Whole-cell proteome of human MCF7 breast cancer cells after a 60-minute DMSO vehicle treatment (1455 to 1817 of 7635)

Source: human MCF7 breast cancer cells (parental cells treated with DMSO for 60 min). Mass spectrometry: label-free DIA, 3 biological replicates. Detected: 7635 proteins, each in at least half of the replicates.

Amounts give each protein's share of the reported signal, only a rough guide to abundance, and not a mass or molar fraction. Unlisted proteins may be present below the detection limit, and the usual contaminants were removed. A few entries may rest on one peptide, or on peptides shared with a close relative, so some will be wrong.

1455. RPP38; 94 ppm
1456. SLK; 94 ppm
1457. USP32; 93 ppm
1458. SNW1; 93 ppm
1459. NEMF; 93 ppm
1460. PNO1; 93 ppm
1461. SLC25A13; 93 ppm
1462. ERMP1; 93 ppm
1463. FKBP11; 93 ppm
1464. DBN1; 93 ppm
1465. CPSF3; 93 ppm
1466. PRPF31; 93 ppm
1467. LSM4; 93 ppm
1468. BPNT2; 93 ppm
1469. NCKAP1; 93 ppm
1470. MGST3; 93 ppm
1471. SRPRB; 92 ppm
1472. ARL2; 92 ppm
1473. SPTAN1; 92 ppm
1474. DDI2; 92 ppm
1475. BCLAF1; 92 ppm
1476. PCCB; 92 ppm
1477. PELP1; 92 ppm
1478. ATP5F1E/ATP5F1EP2; 92 ppm
1479. PSMG2; 92 ppm
1480. IPO9; 91 ppm
1481. RBM4; 91 ppm
1482. DTD1; 91 ppm
1483. AP1S1; 91 ppm
1484. NDUFB3; 91 ppm
1485. PCNP; 91 ppm
1486. EIF2B4; 91 ppm
1487. AAMP; 91 ppm
1488. ATP5PD; 91 ppm
1489. SPCS1; 91 ppm
1490. NELFB; 90 ppm
1491. GNS; 90 ppm
1492. FUBP3; 90 ppm
1493. RHOT2; 90 ppm
1494. EIF2B3; 90 ppm
1495. ARFGAP2; 90 ppm
1496. HELZ2; 90 ppm
1497. RAB3D; 90 ppm
1498. EXOSC4; 90 ppm
1499. OSBP; 90 ppm
1500. BPNT1; 90 ppm
1501. SEPHS1; 90 ppm
1502. CYFIP1; 90 ppm
1503. SNRNP40; 90 ppm
1504. PREB; 89 ppm
1505. GNAI2; 89 ppm
1506. RIDA; 89 ppm
1507. CIAO1; 89 ppm
1508. ATP6V1C1; 89 ppm
1509. HTATIP2; 89 ppm
1510. PNN; 89 ppm
1511. NDUFB9; 89 ppm
1512. AHCYL1; 89 ppm
1513. MARCKSL1; 89 ppm
1514. BCCIP; 88 ppm
1515. PPP6C; 88 ppm
1516. WDR5; 88 ppm
1517. ALDH6A1; 88 ppm
1518. CUL1; 88 ppm
1519. CNN2; 88 ppm
1520. SRSF9; 88 ppm
1521. RBBP7; 87 ppm
1522. LSM14B; 87 ppm
1523. MKI67; 87 ppm
1524. HMBS; 87 ppm
1525. COPS4; 87 ppm
1526. DUSP23; 87 ppm
1527. PGRMC1; 87 ppm
1528. TOR1AIP1; 87 ppm
1529. GCA; 87 ppm
1530. KPNA4; 87 ppm
1531. ARPC1A; 87 ppm
1532. RCN1; 86 ppm
1533. ANO10; 86 ppm
1534. MECR; 86 ppm
1535. TMEM97; 86 ppm
1536. CSTF3; 86 ppm
1537. TLN1; 86 ppm
1538. EMC4; 86 ppm
1539. NOB1; 86 ppm
1540. NCSTN; 86 ppm
1541. IDH3B; 86 ppm
1542. WASHC5; 85 ppm
1543. NUDT16L1; 85 ppm
1544. PDCL3; 85 ppm
1545. TSR1; 85 ppm
1546. RANBP2; 85 ppm
1547. POP1; 85 ppm
1548. UQCRB; 85 ppm
1549. PAAF1; 85 ppm
1550. CBX5; 85 ppm
1551. PSMF1; 85 ppm
1552. NT5DC1; 85 ppm
1553. ATG4B; 85 ppm
1554. NOC2L; 85 ppm
1555. RECQL; 85 ppm
1556. JUP; 84 ppm
1557. SLC5A6; 84 ppm
1558. PPP1R12A; 84 ppm
1559. HDGFL2; 84 ppm
1560. KDM1A; 84 ppm
1561. CDK5; 84 ppm
1562. UBR4; 84 ppm
1563. ACAA1; 84 ppm
1564. NUBP2; 84 ppm
1565. GMPPA; 83 ppm
1566. MAP2K1; 83 ppm
1567. ACTL6A; 83 ppm
1568. XRCC1; 83 ppm
1569. INF2; 83 ppm
1570. RFC2; 83 ppm
1571. LAD1; 83 ppm
1572. IST1; 83 ppm
1573. NRBP1; 83 ppm
1574. MRPS35; 83 ppm
1575. NDUFA2; 83 ppm
1576. SRSF11; 83 ppm
1577. GET4; 83 ppm
1578. TRAPPC4; 83 ppm
1579. ALDH5A1; 83 ppm
1580. PRPF38A; 83 ppm
1581. NUP155; 82 ppm
1582. SRSF2; 82 ppm
1583. MRPS11; 82 ppm
1584. CARM1; 82 ppm
1585. KIF2A; 82 ppm
1586. PAIP1; 82 ppm
1587. FAM162A; 82 ppm
1588. NOLC1; 82 ppm
1589. NDUFS8; 82 ppm
1590. PSMD9; 82 ppm
1591. NXF1; 82 ppm
1592. PPP1R7; 82 ppm
1593. UBE2O; 81 ppm
1594. SNX17; 81 ppm
1595. GLS; 81 ppm
1596. POTEI; 81 ppm
1597. RAB40C; 81 ppm
1598. PLPBP; 81 ppm
1599. PWP1; 81 ppm
1600. RBX1; 81 ppm
1601. LARP4B; 81 ppm
1602. OSTF1; 81 ppm
1603. OSGEP; 80 ppm
1604. EIF2B2; 80 ppm
1605. PYCR3; 80 ppm
1606. DDX50; 80 ppm
1607. ABHD10; 80 ppm
1608. SEC23IP; 80 ppm
1609. DDAH1; 80 ppm
1610. CD81; 80 ppm
1611. PPIL3; 80 ppm
1612. S100A6; 80 ppm
1613. NDUFA10; 80 ppm
1614. NBEAL1; 79 ppm
1615. VRK1; 79 ppm
1616. MRPL39; 79 ppm
1617. SACM1L; 79 ppm
1618. RER1; 79 ppm
1619. MAIP1; 79 ppm
1620. MRPS16; 79 ppm
1621. TIPRL; 79 ppm
1622. GAN; 79 ppm
1623. GMFB; 79 ppm
1624. ARL8A; 79 ppm
1625. MGST2; 79 ppm
1626. TARS2; 79 ppm
1627. RPS27A; 79 ppm
1628. RBM12; 79 ppm
1629. SHPK; 79 ppm
1630. ATG7; 79 ppm
1631. TRAPPC2L; 78 ppm
1632. LSM12; 78 ppm
1633. CASP7; 78 ppm
1634. PLD3; 78 ppm
1635. VPS4B; 78 ppm
1636. TBRG4; 78 ppm
1637. SELENOO; 78 ppm
1638. VPS33A; 78 ppm
1639. VKORC1L1; 78 ppm
1640. CDK2; 78 ppm
1641. KDM2A; 78 ppm
1642. CUL3; 78 ppm
1643. ZFR; 78 ppm
1644. CNPY2; 77 ppm
1645. EDC4; 77 ppm
1646. SLC4A1AP; 77 ppm
1647. FAHD1; 77 ppm
1648. ARHGAP10; 77 ppm
1649. HSD17B12; 77 ppm
1650. HTRA2; 77 ppm
1651. EIF2B5; 77 ppm
1652. PITPNB; 77 ppm
1653. NHP2; 77 ppm
1654. PSMD4; 77 ppm
1655. RAP1GAP; 77 ppm
1656. RABL3; 77 ppm
1657. PPP1CC; 77 ppm
1658. IVNS1ABP; 77 ppm
1659. HDAC2; 77 ppm
1660. EXOSC2; 77 ppm
1661. AACS; 76 ppm
1662. GALE; 76 ppm
1663. EXOSC8; 76 ppm
1664. SKIC8; 76 ppm
1665. SPTLC2; 76 ppm
1666. HAPLN1; 76 ppm
1667. PIGK; 76 ppm
1668. DHRS4; 76 ppm
1669. NOL11; 76 ppm
1670. NUBP1; 76 ppm
1671. TSG101; 76 ppm
1672. MTHFD1L; 76 ppm
1673. MRPL43; 76 ppm
1674. DCAF7; 76 ppm
1675. MYO1D; 76 ppm
1676. SRSF10; 76 ppm
1677. NECTIN1; 76 ppm
1678. RAD50; 75 ppm
1679. CDC73; 75 ppm
1680. METTL1; 75 ppm
1681. METTL13; 75 ppm
1682. EMC7; 75 ppm
1683. MRPL47; 75 ppm
1684. PPP2R5D; 75 ppm
1685. PFDN2; 75 ppm
1686. GNL2; 75 ppm
1687. GMPR2; 75 ppm
1688. YME1L1; 75 ppm
1689. ITPA; 75 ppm
1690. RNF114; 75 ppm
1691. GCLC; 75 ppm
1692. OXSR1; 75 ppm
1693. ZC3H15; 75 ppm
1694. MPST; 75 ppm
1695. ADSL; 75 ppm
1696. MRPS6; 74 ppm
1697. MAP2K3; 74 ppm
1698. VPS13A; 74 ppm
1699. DHX16; 74 ppm
1700. TVP23B; 74 ppm
1701. MMAB; 74 ppm
1702. LMAN2L; 74 ppm
1703. ACO1; 74 ppm
1704. CTSA; 74 ppm
1705. FAM120A; 74 ppm
1706. POLR1G; 74 ppm
1707. CAP2; 74 ppm
1708. HNRNPH2; 74 ppm
1709. EIF1; 74 ppm
1710. CDH1; 74 ppm
1711. SLC16A1; 74 ppm
1712. NCAPD2; 73 ppm
1713. DNAJC3; 73 ppm
1714. QTRT1; 73 ppm
1715. NOSIP; 73 ppm
1716. TFB2M; 73 ppm
1717. DIMT1; 73 ppm
1718. NDUFB4; 73 ppm
1719. ANKFY1; 73 ppm
1720. CSTF1; 73 ppm
1721. TMEM109; 73 ppm
1722. GYS1; 73 ppm
1723. PHPT1; 73 ppm
1724. CEPT1; 73 ppm
1725. THOP1; 73 ppm
1726. RRP1B; 73 ppm
1727. METAP1; 72 ppm
1728. HLA-A; 72 ppm
1729. PDCD11; 72 ppm
1730. ZW10; 72 ppm
1731. EXOSC5; 72 ppm
1732. SLTM; 72 ppm
1733. FBXL18; 72 ppm
1734. DHX30; 72 ppm
1735. ESRP1; 72 ppm
1736. SNX4; 72 ppm
1737. CLPX; 72 ppm
1738. NEB; 72 ppm
1739. KDM3B; 72 ppm
1740. PADI2; 71 ppm
1741. LRRC40; 71 ppm
1742. COPG2; 71 ppm
1743. TPR; 71 ppm
1744. GSTK1; 71 ppm
1745. NCLN; 71 ppm
1746. RCOR1; 71 ppm
1747. LLGL2; 71 ppm
1748. ATP5MJ; 71 ppm
1749. LIG1; 71 ppm
1750. ATP6V1H; 71 ppm
1751. SOD2; 71 ppm
1752. CEBPZ; 71 ppm
1753. P4HA1; 71 ppm
1754. RPRD1B; 71 ppm
1755. KTN1; 71 ppm
1756. PREPL; 71 ppm
1757. PLIN3; 71 ppm
1758. AVL9; 71 ppm
1759. EFL1; 71 ppm
1760. NUP85; 71 ppm
1761. DDX56; 70 ppm
1762. ABCF3; 70 ppm
1763. LUC7L; 70 ppm
1764. SEH1L; 70 ppm
1765. TMX3; 70 ppm
1766. NARS2; 70 ppm
1767. RAB11B; 70 ppm
1768. CIAPIN1; 70 ppm
1769. CDK9; 70 ppm
1770. DNAJC2; 70 ppm
1771. TMED4; 70 ppm
1772. MRPS30; 70 ppm
1773. PGM5; 70 ppm
1774. NOP16; 70 ppm
1775. UFC1; 70 ppm
1776. PSPH; 69 ppm
1777. MRPS31; 69 ppm
1778. BRIP1; 69 ppm
1779. NPEPL1; 69 ppm
1780. MRPL58; 69 ppm
1781. CASP8; 69 ppm
1782. CAPNS1; 69 ppm
1783. POLR2B; 69 ppm
1784. NOP53; 69 ppm
1785. MRPS18A; 69 ppm
1786. SHTN1; 69 ppm
1787. UCK2; 69 ppm
1788. ADNP; 69 ppm
1789. ATP6V0A1; 68 ppm
1790. NCDN; 68 ppm
1791. IK; 68 ppm
1792. GMDS; 68 ppm
1793. BAX; 68 ppm
1794. RBM10; 68 ppm
1795. OGT; 68 ppm
1796. PBK; 68 ppm
1797. RHOD; 68 ppm
1798. UTP25; 68 ppm
1799. MRPL4; 68 ppm
1800. USP15; 68 ppm
1801. CNBP; 68 ppm
1802. MAGED2; 68 ppm
1803. GNA11; 68 ppm
1804. FKBP5; 68 ppm
1805. EXOSC9; 67 ppm
1806. LSG1; 67 ppm
1807. CCDC86; 67 ppm
1808. ELOC; 67 ppm
1809. CLDN3; 67 ppm
1810. CHMP2A; 67 ppm
1811. LYAR; 67 ppm
1812. PFDN4; 67 ppm
1813. NIBAN2; 67 ppm
1814. RPF2; 67 ppm
1815. SERPINB1; 67 ppm
1816. OXCT1; 67 ppm
1817. NUMA1; 67 ppm